== ATP5MG ATP synthase F(0) complex subunit g, mitochondrial in Homo sapiens (entries 1 to 273 of 1093) ==

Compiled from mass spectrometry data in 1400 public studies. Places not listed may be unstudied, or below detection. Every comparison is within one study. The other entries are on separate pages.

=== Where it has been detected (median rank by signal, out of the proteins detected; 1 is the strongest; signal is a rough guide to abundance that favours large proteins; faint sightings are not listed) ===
NCI-H660 cells | #72 of 9500 (1 study)
left ventricle myocardium | #39 of 2700 (3 studies, 14 to 160)
jejunal enterocytes | #69 of 6200 (1 study)
interventricular septum | #80 of 5400 (1 study)
right atrial appendage | #70 of 3900 (1 study)
iPSC-derived dopaminergic neurons | #110 of 8800 (1 study)
HCC1937 cells | #76 of 4100 (1 study)
brainstem | #76 of 4000 (1 study)
liver metastasis | #100 of 7000 (1 study)
jejunal mucosa | #100 of 6400 (1 study)
occipital artery | #86 of 4200 (1 study)
iPSC-derived endothelial cells | #110 of 6700 (1 study)
IMR-90 cells | #130 of 7500 (1 study)
leukemic stem/progenitor cells | #140 of 7800 (1 study)
prostate tumor orthograft (Homo sapiens with Mus musculus) | #86 of 3000 (1 study)
Merkel cell carcinoma xenograft tumor (Homo sapiens with Mus musculus) | #170 of 11000 (1 study)
mobilized peripheral blood CD34+ cells | #150 of 8300 (1 study)
MDA-MB-415 cells | #110 of 4000 (1 study)
soleus muscle | #120 of 4700 (2 studies, 81 to 150)
temporal cortex | #120 of 4800 (2 studies, 91 to 150)
sensorimotor cortex | #100 of 3200 (1 study)
OVSAHO cells | #130 of 5000 (1 study)
left ventricle | #140 of 5000 (5 studies, 66 to 170)
middle temporal gyrus | #110 of 3200 (1 study)
microglia | #170 of 7200 (1 study)
iPSC-derived midbrain dopaminergic neurons | #170 of 6800 (2 studies, 110 to 230)
cardiac organoids | #150 of 5200 (2 studies, 80 to 220)
cardiac microtissue | #120 of 3300 (1 study)
temporal artery | #140 of 4200 (1 study)
endothelial colony forming cells | #200 of 8300 (1 study)
Flp-In T-REx 293 cells | #200 of 8300 (1 study)
neural stem cells | #210 of 8400 (2 studies, 170 to 250)
cultured adipocytes | #180 of 6000 (1 study)
jejunal enteroids | #200 of 6700 (1 study)
SK-MEL-2 cells | #200 of 6600 (1 study)
PSN1 cells | #240 of 8900 (1 study)
sperm | #180 of 5000 (5 studies, 120 to 790)
right ventricle myocardium | #130 of 2600 (1 study)
intestinal organoid monolayers (Homo sapiens with microbial community) | #220 of 6300 (1 study)
colon goblet cells | #230 of 6800 (1 study)
iPSC-derived neurons | #230 of 6800 (6 studies, 88 to 1000)
heart | #140 of 2400 (6 studies, 29 to 300)
left atrium | #210 of 5300 (1 study)
patient-derived tumoroids | #250 of 6600 (1 study)
rectal cancer | #190 of 4000 (1 study)
liver endothelial cells | #280 of 8400 (1 study)
chronic lymphocytic leukemia cells | #190 of 3800 (3 studies, 16 to 550)
kidney endothelial cells | #290 of 8500 (1 study)
CaOV3 cells | #230 of 5000 (1 study)
diffuse intrinsic pontine glioma cells | #160 of 2600 (1 study)
dentate gyrus | #220 of 4900 (1 study)
primary hepatocytes | #230 of 4900 (3 studies, 220 to 370)
brain endothelial cells | #300 of 8500 (1 study)
lung endothelial cells | #300 of 8500 (1 study)
cardiac endothelial cells | #300 of 8400 (1 study)
neurons | #260 of 5800 (1 study)
adrenal gland | #270 of 6300 (3 studies, 110 to 500)
QBI-293 cells | #280 of 7000 (1 study)
IGROV1 cells | #250 of 5200 (1 study)
anterior lens capsule | #260 of 5500 (1 study)
T47D cells | #210 of 3800 (7 studies, 31 to 1900)
HEL cells | #260 of 5500 (1 study)
MEG-01 cells | #300 of 7300 (2 studies, 130 to 480)
LPS141 cells | #290 of 6600 (1 study)
CD4+ CAR-T cells | #260 of 5100 (1 study)
heart left ventricle | #200 of 3100 (5 studies, 69 to 1200)
cerebellar cortex | #140 of 1500 (1 study)
NIH:OVCAR-3 cells | #260 of 4900 (1 study)
glioblastoma primary cells | #210 of 3200 (1 study)
blood outgrowth endothelial cells | #340 of 8300 (1 study)
SW1463 cells | #350 of 8600 (1 study)
SCC-25 cells | #230 of 3300 (1 study)
LGG275 astrocytoma cells | #290 of 5300 (1 study)
AML cells | #310 of 6000 (3 studies, 180 to 1200)
bone marrow plasma cells | #260 of 3900 (1 study)
thoracic aorta | #350 of 6800 (1 study)
double-positive cells | #320 of 5800 (1 study)
NCI-H23 cells | #320 of 5400 (2 studies, 270 to 360)
JHOC-5 cells | #360 of 6900 (2 studies, 280 to 440)
KM12C cells | #360 of 6800 (1 study)
brain organoids (Homo sapiens with Oropouche virus) | #310 of 5200 (1 study)
hepatic stellate cells | #350 of 6400 (1 study)
teratoma | #250 of 3400 (1 study)
MOLM-13 cells | #330 of 5800 (3 studies, 180 to 940)
transplanted colon organoids | #300 of 4700 (1 study)
iPSC-derived cardiomyocyte differentiation culture | #300 of 4400 (1 study)
HSC-6 cells | #260 of 3200 (1 study)
Calu-3 cells | #400 of 7400 (2 studies, 150 to 650)
HepaRG cells | #220 of 2200 (3 studies, 200 to 400)
NBL-S cells | #290 of 3900 (1 study)
pluripotent stem cells | #350 of 5600 (1 study)
hepatocyte-like cells | #270 of 3300 (1 study)
intrahepatic cholangiocarcinoma cell lines | #240 of 2700 (1 study)
occipital cortex | #300 of 3800 (1 study)
HEK293 Flp-In cells | #440 of 8400 (1 study)
VCaP cells | #380 of 6300 (2 studies, 210 to 560)
bile duct | #330 of 4600 (1 study)
SNU-387 cells | #390 of 6300 (2 studies, 340 to 440)
HMy2.C1R cells | #430 of 7700 (1 study)
amygdala | #210 of 1700 (1 study)
VL-17A cells | #390 of 6100 (1 study)
induced neurons | #380 of 5900 (5 studies, 300 to 700)
CD8+ CAR-T cells | #400 of 6400 (1 study)
iPSC-derived macrophages | #370 of 5300 (3 studies, 190 to 960)
H441 cells | #440 of 7600 (3 studies, 380 to 1000)
iPSC-derived cardiomyocytes | #350 of 4600 (8 studies, middle half 280 to 400)
KURAMOCHI cells | #370 of 5100 (1 study)
ES-2 cells | #360 of 4800 (1 study)
DU145 cells | #410 of 6200 (2 studies, 290 to 530)
myocardium | #280 of 2800 (1 study)
skeletal muscle | #240 of 2100 (17 studies, middle half 150 to 330)
skin tumor | #310 of 3500 (2 studies, 300 to 330)
LP-1 cells | #480 of 8100 (1 study)
RPMI-8226 cells | #380 of 4900 (3 studies, 92 to 1500)
MFM223 and MDA-MB-231 cells | #460 of 6900 (1 study)
CuFi-5 cells | #330 of 3700 (1 study)
HepG2 cells | #420 of 5800 (21 studies, middle half 240 to 590)
A2780 cells | #440 of 6100 (4 studies, 150 to 1500)
MV4-11 cells | #450 of 6300 (6 studies, 150 to 1000)
LNCaP cells | #440 of 6000 (7 studies, 120 to 880)
skin organoid epidermis | #490 of 7100 (1 study)
EA.hy926 cells | #510 of 7900 (2 studies, 480 to 550)
differentiated neural progenitor cells | #450 of 5900 (1 study)
NCI-H2030 cells | #440 of 5600 (2 studies, 130 to 750)
iPSC-derived astrocytes | #490 of 6800 (4 studies, 290 to 700)
kidney cortex | #410 of 4600 (2 studies, 380 to 440)
HD-MB03 cells | #400 of 4300 (2 studies, 300 to 490)
KM12SM cells | #490 of 6700 (1 study)
placenta barrier model | #510 of 7000 (1 study)
right atrium | #440 of 5200 (2 studies, 190 to 700)
A431 cells | #480 of 6200 (4 studies, 230 to 690)
THP-1 cells (Homo sapiens with Semliki Forest virus) | #440 of 4900 (1 study)
hepatic progenitor cells | #370 of 3400 (1 study)
Caco-2 cells | #430 of 4500 (5 studies, 310 to 1000)
2-cell embryo | #500 of 6100 (1 study)
brain microvascular endothelial cells | #470 of 5300 (3 studies, 440 to 480)
neural progenitor cells | #520 of 6500 (4 studies, 390 to 860)
germinal vesicle oocytes | #500 of 6000 (1 study)
NUGC-4 cells | #310 of 2300 (1 study)
cultured cancer cells | #590 of 8300 (1 study)
Huh7 cells | #540 of 7000 (12 studies, middle half 260 to 1000)
lung adenocarcinoma cells | #490 of 5600 (3 studies, 350 to 680)
pancreatic ductal adenocarcinoma xenograft (Homo sapiens with Mus musculus) | #340 of 2800 (1 study)
RD cells | #580 of 7700 (2 studies, 450 to 700)
PC-3 cells | #540 of 6600 (8 studies, middle half 370 to 940)
hepatocyte spheroids | #370 of 3200 (3 studies, 210 to 730)
olfactory mucosa | #380 of 3300 (1 study)
OPM-2 cells | #600 of 8100 (1 study)
bone marrow | #410 of 3800 (2 studies, 350 to 470)
gingival fibroblasts (Homo sapiens with Human alphaherpesvirus 1) | #480 of 5200 (1 study)
trophectoderm-like cells | #620 of 8600 (1 study)
glioma stem cells | #560 of 7000 (3 studies, 500 to 930)
hepatocytes | #400 of 3500 (7 studies, 220 to 910)
brain | #460 of 4700 (5 studies, 85 to 720)
ChiPS4 cells | #430 of 3900 (1 study)
type 1 skeletal muscle fibers | #300 of 1900 (1 study)
macrophages | #420 of 3600 (2 studies, 360 to 480)
articular chondrocytes | #440 of 4000 (2 studies, 390 to 490)
OV231 cells | #590 of 7200 (1 study)
intracellular in epithelial cells (Pseudomonas aeruginosa with Homo sapiens) | #460 of 4200 (1 study)
telencephalic organoids | #540 of 5900 (1 study)
H292 cells | #290 of 1700 (1 study)
colorectal adenoma | #510 of 5200 (2 studies, 320 to 700)
epidermis of skin equivalent | #430 of 3700 (1 study)
amniotic fluid cells | #380 of 2700 (1 study)
H1299 cells | #620 of 7300 (3 studies, 120 to 650)
BT12 cells | #350 of 2400 (1 study)
temporal lobe | #450 of 3800 (1 study)
skeletal muscle fibers | #340 of 2200 (7 studies, 110 to 770)
head and neck squamous cell carcinoma tumor | #710 of 9200 (1 study)
LX-2 cells | #630 of 7300 (2 studies, 420 to 840)
skeletal muscle myotubes | #440 of 3600 (1 study)
H1944 cells | #380 of 2700 (1 study)
Ramos cells | #500 of 4500 (5 studies, 180 to 710)
patient-derived glioblastoma cells | #480 of 4100 (1 study)
HEK293 cells | #560 of 5500 (51 studies, middle half 350 to 940)
monocyte-derived macrophages | #540 of 5000 (8 studies, middle half 370 to 780)
blastocyst | #580 of 5800 (1 study)
MNT-1 cells | #580 of 5800 (2 studies, 170 to 990)
SK-MEL-147 cells | #690 of 8000 (1 study)
induced hepatocytes | #590 of 5900 (1 study)
breast | #600 of 5900 (3 studies, 590 to 1400)
mature monocyte-derived dendritic cells | #480 of 3800 (1 study)
liver sinusoidal endothelial cells | #650 of 6800 (1 study)
pancreatic cancer cells | #620 of 6300 (3 studies, 87 to 1700)
CHLA-266 cells | #410 of 2700 (1 study)
parietal cortex | #480 of 3700 (1 study)
K562 cells | #610 of 5900 (22 studies, middle half 280 to 1900)
EGI-1 cells | #610 of 5800 (1 study)
substantia nigra | #460 of 3200 (4 studies, 140 to 570)
imBMEP-A cells | #480 of 3500 (1 study)
frontal lobe | #440 of 3000 (1 study)
mature monocyte-derived dendritic cells (Homo sapiens with human herpesvirus 1) | #500 of 3800 (1 study)
aortic endothelial cells | #640 of 6100 (2 studies, 300 to 980)
colon organoids | #600 of 5400 (2 studies, 480 to 730)
A375R cells | #620 of 5600 (1 study)
liver | #570 of 4700 (21 studies, middle half 380 to 830)
OCI-AML3 cells | #550 of 4300 (3 studies, 540 to 1400)
LS180 cells | #870 of 11000 (1 study)
DAOY cells | #640 of 5900 (2 studies, 480 to 800)
AGS cells | #610 of 5300 (3 studies, 540 to 750)
MCF10A cells | #490 of 3400 (11 studies, middle half 300 to 880)
Calu-3 cells (Homo sapiens with Severe acute respiratory syndrome coronavirus 2) | #730 of 7400 (4 studies, 150 to 3100)
meningioma | #390 of 2100 (1 study)
monocyte-derived mature dendritic cells | #530 of 3900 (1 study)
HUVEC | #680 of 6300 (6 studies, 84 to 1700)
medulloblastoma | #760 of 7700 (2 studies, 710 to 800)
HT-29 cells | #730 of 7100 (6 studies, 170 to 4000)
tumor-associated macrophages | #590 of 4700 (2 studies, 240 to 940)
hippocampal graft (Homo sapiens with Mus musculus) | #760 of 7600 (1 study)
low-grade serous ovarian carcinoma cell lines | #650 of 5500 (1 study)
iPSC-derived cardiac cells | #730 of 6800 (1 study)
proximal tubular epithelial cells | #710 of 6400 (1 study)
gingival epithelial cells | #300 of 1100 (1 study)
granulosa cells | #570 of 4000 (4 studies, 200 to 2000)
duodenum | #340 of 1500 (1 study)
exocrine pancreas | #680 of 5800 (2 studies, 650 to 720)
THP-1 cells | #630 of 4800 (16 studies, middle half 280 to 1100)
HGEK-16 gingival keratinocytes (Homo sapiens with Aggregatibacter aphrophilus) | #520 of 3300 (1 study)
RH36 cells | #590 of 4300 (1 study)
mature monocyte-derived dendritic cells (Homo sapiens with human herpesvirus 2) | #560 of 3800 (1 study)
AC16 cells | #730 of 6500 (2 studies, 300 to 1200)
monocyte-derived mature dendritic cells (Homo sapiens with Human alphaherpesvirus 1) | #570 of 3900 (1 study)
medulloblastoma tumor | #830 of 8300 (1 study)
T-ALL cells | #420 of 2100 (1 study)
MKN45 cells | #450 of 2400 (1 study)
NCI-H1975 cells | #820 of 7900 (1 study)
HCT-15 cells | #710 of 5900 (2 studies, 520 to 900)
cholangiocytes | #800 of 7500 (1 study)
T-REx-293 cells | #780 of 7100 (2 studies, 390 to 1200)
Jurkat cells | #720 of 5900 (18 studies, middle half 330 to 980)
fibroblasts | #710 of 5700 (6 studies, 510 to 4100)
T24 cells | #740 of 6400 (2 studies, 720 to 770)
RCC4 cells | #740 of 6300 (1 study)
aortic valve | #580 of 3800 (1 study)
ascending colon | #440 of 2300 (1 study)
monocyte-derived mature dendritic cells (Homo sapiens with Human alphaherpesvirus 2) | #580 of 3900 (1 study)
enteroids | #750 of 6300 (1 study)
MelJuSo cells | #670 of 5000 (2 studies, 420 to 910)
stratum corneum | #560 of 3500 (1 study)
skin mast cells | #510 of 2900 (1 study)
HL-60 cells | #700 of 5400 (5 studies, 100 to 1800)
HGEK-16 gingival keratinocytes (Homo sapiens with Aggregatibacter actinomycetemcomitans) | #550 of 3300 (1 study)
NUGC cells | #460 of 2200 (1 study)
SKOV3-IP1 cells | #760 of 6300 (1 study)
induced pluripotent stem cells | #800 of 7000 (20 studies, middle half 590 to 1100)
adipose tissue mast cells | #520 of 3000 (1 study)
lymph node | #430 of 2000 (1 study)
DKFZ-BT66 cells | #730 of 5700 (1 study)
UMRC-2 cells | #480 of 2400 (1 study)
hippocampus | #630 of 4100 (3 studies, 370 to 740)
thyroid gland | #620 of 4000 (3 studies, 280 to 1700)
Hep3B2.1-7 cells | #800 of 6600 (1 study)
cerebellum | #610 of 3700 (5 studies, 180 to 1100)
CD4+ T cells | #730 of 5200 (4 studies, 210 to 1300)
BLM cells | #890 of 7700 (1 study)
LUHMES cells | #700 of 4700 (2 studies, 180 to 1200)
HAP1 cells | #850 of 7000 (12 studies, middle half 260 to 2000)
AMO-1 cells | #640 of 3900 (2 studies, 450 to 830)
thyroid | #450 of 1900 (3 studies, 310 to 960)
Ewing sarcoma cells | #880 of 7300 (1 study)
intermediate monocytes | #660 of 4100 (1 study)
olfactory neuroepithelial cells | #560 of 2900 (1 study)
HGEK-16 gingival keratinocytes | #580 of 3100 (1 study)
SW620 cells | #850 of 6500 (5 studies, 610 to 2500)
olfactory bulb | #580 of 3000 (2 studies, 260 to 900)
medulla oblongata | #570 of 2900 (1 study)
subcutaneous adipose tissue | #590 of 3100 (4 studies, 490 to 1100)
semen | #450 of 1800 (1 study)
dermal fibroblasts | #780 of 5300 (10 studies, middle half 600 to 1100)
AML blasts | #810 of 5800 (2 studies, 610 to 1000)
Huh1 cells | #820 of 5900 (2 studies, 280 to 1400)
SK-MEL-28 cells | #890 of 7000 (2 studies, 460 to 1300)